Title: 26S proteasome non-ATPase regulatory subunit 7 homolog A (RPN8A), Arabidopsis thaliana

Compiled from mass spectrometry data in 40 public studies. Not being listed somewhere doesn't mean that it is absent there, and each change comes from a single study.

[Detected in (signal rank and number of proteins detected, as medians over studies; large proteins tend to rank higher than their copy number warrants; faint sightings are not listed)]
seed — #630 of 4600 (2 studies, 560 to 690)
embryo — #520 of 1900 (1 study)
root — #960 of 5700 (6 studies, 470 to 4100)
cell suspension culture — #920 of 4800 (1 study)
dry seed — #760 of 2800 (1 study)
whole plant — #1200 of 4800 (4 studies, 780 to 1400)
seedling — #1200 of 4300 (13 studies, middle half 1100 to 1400)
cultured cells — #1200 of 3500 (3 studies, 510 to 1500)
leaf epidermis — #1300 of 3700 (1 study)
seedling (Arabidopsis thaliana with Actinacidiphila cocklensis) — #1200 of 2400 (1 study)
seedling (Arabidopsis thaliana with Actinacidiphila bryophytorum) — #1200 of 2400 (1 study)
shoot — #1800 of 5200 (4 studies, 670 to 3600)
leaf epidermis (Arabidopsis thaliana with Fusarium graminearum) — #1600 of 3600 (1 study)
leaf — #1500 of 2900 (6 studies, 980 to 1900)

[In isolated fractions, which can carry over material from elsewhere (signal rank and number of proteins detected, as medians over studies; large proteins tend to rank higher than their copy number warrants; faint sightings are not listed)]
cultured cells, clathrin-coated vesicles — #370 of 3400 (1 study)

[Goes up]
150 mM NaCl for 2 days vs untreated, in Col-0 [seedlings of Arabidopsis thaliana Col-0]: 1.8x (n=3)

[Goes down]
72 h vs 48 h after imbibition [seeds of Arabidopsis thaliana Col-0]: 5.1x (n=3)

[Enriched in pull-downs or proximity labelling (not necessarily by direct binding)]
FLAG-His-ZTL decoy pull-down vs FLAG-His-GFP pull-down [anti-FLAG pull-downs from leaves of Arabidopsis thaliana Col-0 plants]: quantified only in ZTL decoy (n=3)
PAG1 pull-down vs untagged Col-0 control, both without ATP [affinity purifications from Arabidopsis thaliana seedlings]: 27x (n=3)
RPT4a pull-down vs untagged Col-0 control, both without ATP [affinity purifications from Arabidopsis thaliana seedlings]: 150x (n=3)
RPT4b pull-down vs untagged Col-0 control, both without ATP [affinity purifications from Arabidopsis thaliana seedlings]: 80x (n=3)
PAG1 pull-down vs untagged Col-0 control, both with ATP [affinity purifications from Arabidopsis thaliana seedlings]: 86x (n=3)
RPT4a pull-down vs untagged Col-0 control, both with ATP [affinity purifications from Arabidopsis thaliana seedlings]: 270x (n=3)